== Methylmalonyl-CoA mutase, mitochondrial (MMUT) in Sus scrofa ==

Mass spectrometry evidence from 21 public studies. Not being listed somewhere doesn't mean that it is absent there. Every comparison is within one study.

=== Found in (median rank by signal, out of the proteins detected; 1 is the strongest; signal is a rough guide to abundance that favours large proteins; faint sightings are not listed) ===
• anterior pituitary cells: no. 440 of 6400 (1 study)
• kidney: no. 720 of 3300 (1 study)
• granulosa cells: no. 850 of 3700 (2 studies, 720 to 990)
• liver: no. 590 of 1500 (1 study)
• liver: no. 940 of 3700 (2 studies, 540 to 1300)
• heart: no. 600 of 1400 (1 study)
• heart left ventricle: no. 1000 of 3500 (1 study)
• pancreatic ductal organoids: no. 1600 of 8300 (1 study)
• skeletal muscle: no. 970 of 3000 (1 study)
• pituitary gland: no. 1500 of 6400 (1 study)
• distal colon: no. 1100 of 3200 (1 study)
• cerebral cortex: no. 1400 of 4600 (1 study)
• caudate nucleus: no. 1500 of 5100 (1 study)
• heart: no. 1000 of 2400 (1 study)
• pancreas: no. 1800 of 6500 (2 studies, 920 to 2700)
• longissimus dorsi muscle: no. 1800 of 5100 (1 study)
• endometrium: no. 1800 of 5100 (1 study)
• cecum: no. 1500 of 3500 (1 study)
• proximal colon: no. 1600 of 3500 (1 study)
• duodenum: no. 1600 of 3500 (1 study)
• stomach fundus: no. 1400 of 2400 (1 study)
• ileum: no. 1600 of 3300 (1 study)
• jejunum: no. 1900 of 3500 (1 study)
• lung: no. 3300 of 6100 (1 study)

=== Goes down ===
• postnatal day 7 vs adult — liver microsomes of Göttingen minipigs — 7.8x (n=4)
• postnatal day 3 vs adult — liver microsomes of Göttingen minipigs — 79x (n=4)
• postnatal day 1 vs adult — liver microsomes of Göttingen minipigs — 66x (n=4)